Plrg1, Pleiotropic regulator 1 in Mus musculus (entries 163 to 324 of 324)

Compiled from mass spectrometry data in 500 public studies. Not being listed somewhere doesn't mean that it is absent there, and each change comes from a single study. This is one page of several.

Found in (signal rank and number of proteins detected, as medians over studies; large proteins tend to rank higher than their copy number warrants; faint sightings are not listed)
- splenic red pulp macrophages — no. 2600 of 6400 (1 study)
- Pfa1 embryonic fibroblasts — no. 1700 of 2800 (1 study)
- Hoxb8-derived macrophages — no. 2400 of 5100 (2 studies, 2200 to 2500)
- glomeruli — no. 3300 of 9700 (1 study)
- liver-recruited macrophages — no. 2200 of 4600 (1 study)
- bEnd.3 cells — no. 2400 of 5300 (2 studies, 1800 to 3000)
- microglia — no. 2600 of 6100 (8 studies, middle half 1600 to 2900)
- peritoneal macrophages — no. 2700 of 6800 (1 study)
- paw skin — no. 2800 of 6900 (2 studies, 2500 to 3000)
- MIN6 cells — no. 2500 of 5600 (2 studies, 1900 to 3100)
- brain endothelial cells — no. 2300 of 4900 (4 studies, 1800 to 2800)
- quadriceps muscle — no. 2100 of 4000 (1 study)
- pancreatic cancer cells — no. 2800 of 7100 (1 study)
- KP-1 cells — no. 2000 of 3600 (1 study)
- γδT17 cells — no. 2600 of 6100 (1 study)
- fetal liver HSPCs — no. 1900 of 3300 (1 study)
- bone marrow neutrophils — no. 2200 of 4100 (2 studies, 1800 to 2600)
- mesangial cells — no. 2000 of 3500 (1 study)
- podocytes — no. 2500 of 5500 (2 studies, 2400 to 2700)
- nucleus pulposus — no. 2300 of 4300 (1 study)
- muscle satellite cells — no. 1800 of 2700 (1 study)
- colon — no. 2800 of 6100 (6 studies, 1800 to 4000)
- KPK cells — no. 2100 of 3700 (1 study)
- Th17 cells — no. 2400 of 4600 (2 studies, 1600 to 3200)
- hippocampal CA pyramidal cell layer — no. 2200 of 3800 (1 study)
- intestine — no. 2800 of 6000 (4 studies, 910 to 4000)
- 3T3-L1 adipocytes — no. 2000 of 3000 (1 study)
- brain — no. 3000 of 6700 (19 studies, middle half 2500 to 3600)
- cerebellum — no. 2800 of 6000 (7 studies, 300 to 3200)
- epididymal white adipose tissue — no. 2700 of 5500 (4 studies, 2000 to 3600)
- small intestine epithelium — no. 2400 of 4200 (2 studies, 1700 to 3100)
- lens — no. 2100 of 3200 (1 study)
- Y1 cells — no. 2200 of 3400 (1 study)
- cortical astrocytes — no. 3000 of 6500 (1 study)
- hippocampal neurons — no. 3200 of 7300 (2 studies, 3200 to 3300)
- induced regulatory T cells — no. 2400 of 3800 (1 study)
- spinal cord neural stem cells — no. 2800 of 5400 (1 study)
- spinal cord macrophages — no. 3500 of 8400 (1 study)
- stomach — no. 3500 of 8000 (2 studies, 3000 to 3900)
- calvaria — no. 2600 of 4600 (1 study)
- adipose tissue — no. 3100 of 6500 (1 study)
- heart — no. 2900 of 5700 (4 studies, 1700 to 3200)
- hippocampus — no. 3200 of 6600 (12 studies, middle half 2500 to 3800)
- pancreatic islets — no. 3000 of 5900 (5 studies, 1600 to 4200)
- cerebral cortex — no. 3300 of 6800 (7 studies, 1600 to 3500)
- liver — no. 3100 of 5700 (47 studies, middle half 2500 to 3500)
- sublingual gland — no. 2600 of 3900 (1 study)
- olfactory bulb — no. 3000 of 5200 (2 studies, 2300 to 3600)
- Hoxb8-derived neutrophils — no. 2600 of 3900 (1 study)
- pancreas — no. 3600 of 7400 (2 studies, 3500 to 3600)
- MH22a cells — no. 3300 of 6300 (1 study)
- striatum — no. 3200 of 5800 (4 studies, 3000 to 3700)
- reprogrammed hepatocytes — no. 2600 of 3800 (1 study)
- glomerulus — no. 2700 of 4200 (3 studies, 2400 to 3800)
- mini-oocytes — no. 3400 of 6000 (1 study)
- subcutaneous adipose tissue — no. 4000 of 8700 (1 study)
- calvarial osteoblasts — no. 3000 of 4800 (1 study)
- iKras PDAC cells — no. 3100 of 5100 (1 study)
- B16-F10 cells — no. 3800 of 7400 (1 study)
- brown adipose tissue — no. 3000 of 4700 (3 studies, 2800 to 3900)
- visceral adipose tissue — no. 4100 of 8700 (1 study)
- dorsal root ganglion — no. 3900 of 7900 (3 studies, 2300 to 4200)
- gastric epithelial cells — no. 3000 of 4400 (1 study)
- primary neurons — no. 4300 of 9200 (1 study)
- heart left ventricle — no. 3200 of 5100 (1 study)
- forearm bone — no. 3700 of 6400 (1 study)
- small intestine — no. 3600 of 6000 (2 studies, 3100 to 4100)
- hypothalamus — no. 3700 of 6300 (3 studies, 3100 to 4300)
- femur — no. 3700 of 6200 (1 study)
- pelvis — no. 3800 of 6100 (1 study)
- pericytes — no. 3400 of 5000 (1 study)
- thalamus — no. 4700 of 8800 (1 study)
- kidney tubules — no. 4000 of 6100 (2 studies, 3700 to 4300)
- sciatic nerve — no. 4400 of 7000 (3 studies, 4100 to 4500)
- gonadal white adipocytes — no. 5100 of 7600 (1 study)

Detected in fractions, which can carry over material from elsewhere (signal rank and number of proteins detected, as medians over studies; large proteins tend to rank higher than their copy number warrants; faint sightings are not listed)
- pluripotent stem cells, chromatin — no. 290 of 5600 (1 study)
- liver, pericentric heterochromatin — no. 180 of 2100 (1 study)
- leptotene/zygotene spermatocytes, chromatin — no. 170 of 1700 (1 study)
- pachytene/diplotene/diakinesis spermatocytes, chromatin — no. 210 of 2000 (1 study)
- early differentiated embryonic stem cells, chromatin — no. 320 of 4200 (1 study)
- brain, nucleus — no. 290 of 3100 (1 study)
- brain, pericentric heterochromatin — no. 320 of 2800 (1 study)
- liver, nucleus — no. 320 of 2800 (1 study)
- C2C12 cells, nucleus — no. 480 of 5800 (1 study)
- embryonic stem cells, nuclear extract — no. 390 of 3200 (2 studies, 300 to 470)
- epiblast stem cells, chromatin — no. 440 of 4000 (1 study)
- forebrain excitatory neurons, nucleus — no. 320 of 2100 (1 study)
- embryonic stem cells, chromatin — no. 440 of 3400 (6 studies, 270 to 720)
- embryonic fibroblasts, chromatin gradient fraction 2 — no. 350 of 1900 (1 study)
- retina outer nuclear layer, outer nuclear layer — no. 580 of 3200 (1 study)
- embryonic fibroblasts, chromatin gradient fraction 4 — no. 500 of 1900 (1 study)
- embryonic stem cells, nucleus — no. 860 of 5400 (2 studies, 550 to 1200)
- T-cell blasts, T-cell immunological synaptosomes — no. 830 of 3300 (1 study)
- pancreas, soluble fraction — no. 930 of 4000 (1 study)
- J774 macrophages, light membranes — no. 860 of 3100 (1 study)
- embryonic stem cells, cytosol — no. 910 of 3300 (1 study)
- stem cells, chromatin — no. 1100 of 4300 (1 study)
- liver, nuclear extract — no. 1400 of 6500 (1 study)
- retina, membranes — no. 1200 of 4200 (1 study)
- kidney, nuclear extract — no. 1900 of 7200 (1 study)
- cerebral cortex, cytosol — no. 2000 of 8200 (1 study)
- lung, nuclear extract — no. 2000 of 7400 (1 study)
- brain microvessels, microvascular fragments — no. 2300 of 9100 (1 study)
- bone marrow, cytoplasm — no. 2100 of 7300 (1 study)
- hippocampus, cytosol — no. 2200 of 7800 (1 study)
- bone marrow, membranes — no. 2500 of 8500 (1 study)

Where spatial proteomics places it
- nucleus, non-chromatin — E14TG2a cells
- nucleus — RAW264.7 cells

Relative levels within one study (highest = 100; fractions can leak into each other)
- blastocyst 100, 8-cell embryo 47, morula 41, 4-cell embryo 27, down to late 1-cell embryo 13
- microglia 100, BV-2 cells 27, cultured microglia 20
- fractions of neural stem cells: nucleus 100, whole 25, cytosol 21
- fractions of 4T1 cells: small extracellular vesicles 100, large extracellular vesicles 93, 2800 g pellet 62, motile vesicles 42, down to blebbisomes 36

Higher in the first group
- mouse oocytes and preimplantation embryos; 8-cell embryo vs 4-cell embryo: 1.7x (n=3)
- secreted proteins in concentrated culture supernatant of mouse 9091 pancreatic cancer cells; trametinib plus nintedanib (3 days) vs untreated: 3.9x (n=3)
- secreted proteins in concentrated culture supernatant of mouse 9091 pancreatic cancer cells; trametinib plus nintedanib (7 days) vs untreated: 3.9x (n=3)
- blastocysts from C57BL/6J female x PWK/PhJ male mice, cultured in vitro from 8-cell embryos vs full-grown oocytes of C57BL/6J female mice; blastocyst vs full-grown oocyte: quantified only in Blastocyst (n=2)
- cerebral cortex of 10-day-old mice; Pex2 knockout vs control: 1.7x (n=5)
- EpCAM+ colonic epithelial cells sorted from distal colon of C57BL/6 mice; wild-type C. rodentium-attached cells (6 dpi) vs uninfected: 1.3x (n=3)
- EpCAM+ colonic epithelial cells sorted from distal colon of C57BL/6 mice; CRM12 C. rodentium-attached cells (6 dpi) vs uninfected: 1.4x (n=3)
- mouse embryonic fibroblasts and early iPSC colonies during reprogramming with Yamanaka factors; CYLD-deficient vs wild-type, day 4 of reprogramming: 1.5x (n=3)
- intestinal epithelial cells isolated from the colon of mice; wild-type Citrobacter rodentium infection vs uninfected: 1.3x (n=2)
- allograft tumors of mouse melanoma cells grown in C57BL/6 mice; Ndufs4 knockout vs non-targeting control: 1.4x (n=4)
- CD11b-positive microglia isolated from cerebrum of mice; APP NL-G-F knock-in vs wild type, 12 months old: 1.8x (n=3)
- right ventricle of mice; Pkp2 conditional knockout vs control: 1.4x (n=5)

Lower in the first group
- primary B cells from mouse lymph nodes; activated vs naive: 1.9x (n=3)
- cytoplasmic fraction of bone marrow cells from INR leukemic mice co-cultured with bone marrow endothelial cells; Compound 27 Elovl1 inhibitor (5 days) vs vehicle: 1.6x (n=3)
- brain of C57BL/6J mice; 4 weeks vs 1 week of age: 1.7x (n=9)
- heart tissue of mice; heterozygous Chchd10 mutant knock-in vs wild type: 1.7x (n=4)
- neutrophils differentiated from mouse Hoxb8 cells for 4 days vs mouse Hoxb8 cell-derived progenitors, before differentiation; day 4 neutrophils vs day 0 progenitors, control cells: 2.4x (n=3)
- immortalized bone-marrow-derived macrophages from mice; Pam3CSK4 priming then transfected Kdo2-lipid A vs untreated: 1.5x (n=3)
- kidney of C57BL/6J mice; 4 weeks vs 1 week of age: 1.7x (n=10)
- mouse macrophages in culture; Neisseria OMVs (50 µg/mL, 24 h) vs PBS: 2.5x (n=3)
- cultured primary mouse mast cells; IgE, IL-4 and IL-33 vs untreated: 1.5x (n=4)
- mouse NIH-3T3 fibroblasts; valinomycin vs vehicle: 1.8x (n=3)
- oocytes isolated from mouse ovaries; postnatal day 5 vs day 2: 1.8x (n=6)
- oocytes isolated from mouse ovaries; postnatal day 15 vs day 10: 1.7x (n=6)
- pancreatic islets of female mice; beta-cell Vps41 knockout vs floxed control: 1.9x (n=3)
- laser-capture microdissected tail tendon bundles of C57BL/6 mouse embryos; embryonic day 14.5 vs embryonic day 12.5: 4.9x (n=3)

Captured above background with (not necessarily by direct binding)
- immunoprecipitates from brain hemispheres of newborn (P0) mice; anti-MYT1L pull-down vs IgG control, in wild-type mice: 5.3x (n=3)
- immunoprecipitates from brain hemispheres of newborn (P0) mice; anti-MYT1L pull-down vs IgG control, in heterozygous Myt1l mutant mice: 5.9x (n=3)
- streptavidin pull-downs of TurboID-biotinylated proteins from mouse N2a neuroblastoma cells stably expressing TurboID, labelled with 50 µM biotin for 30 min; BIN1 isoform 1-TurboID vs cytosolic TurboID proximity labeling: 2.2x (n=3)
- streptavidin pull-downs with biotinylated RNA oligonucleotides from lysate of mouse NSC-34 cells; Biotin-pd7SK pull-down vs scrambled Biotin-scr control: 5.6x (n=3)
- antibody-guided proximity-labeling pull-downs from mouse RAW264.7 macrophage cells; SSBP1 antibody vs PABPC1 antibody: 2.8x (n=3)
- anti-KLF5 and control IgG immunoprecipitations from mouse trophoblast stem cells; KLF5 antibody pull-down vs IgG control: 4.6x (n=3)

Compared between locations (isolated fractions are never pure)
- extracellular vesicles from mouse 4T1 breast cancer cells; MoVes vs small EVs: 2.1x lower (n=3)
- extracellular vesicles from mouse 4T1 breast cancer cells; MoVes vs large EVs: 2.6x lower (n=3)
- Mus musculus; brain capillary fraction vs whole brain lysate: 2.4x higher (n=4)
- Mus musculus; isolated brain endothelial cells vs full brain tissue: 1.9x higher (n=4)
- Mus musculus; cerebellum vs frontal cortex: 1.6x higher (n=8)
- Mus musculus; GFP-positive interneurons vs GFP-negative cells, both sham: 6.8x lower (n=6)
- Mus musculus; dentate gyrus granule cells vs CA pyramidal cells: 1.8x higher (n=2)
- fractions of E14 mouse embryonic stem cells; nuclear extract vs cytosolic fraction: 3.2x higher (n=2)
- Mus musculus nuclear extract; kidney vs liver, ZT7: 1.8x lower (n=3)
- Mus musculus; Lgr5-high cells vs Lgr5-low cells: 1.5x higher (n=12)
- Mus musculus nuclear extract; lung vs liver, ZT7: 2.8x lower (n=3)
- mouse neural stem cells; nucleus vs whole cell input: 4x higher (n=4)
- mouse neural stem cells; nucleus vs cytosol: 4.8x higher (n=4)
- Mus musculus; podocytes vs endothelial cells: 1.8x lower (n=5)
- Mus musculus; outer nuclear layer vs photoreceptor segments, in control mice: 2x higher (n=6)
- Mus musculus T-cell blasts; TIS vs parental cell lysate: 7.6x lower (n=3)
- Mus musculus T-cell blasts; exosomes vs parental cell lysate: 4.2x lower (n=3)
- Mus musculus; thymus vs spleen: 1.7x lower (n=3)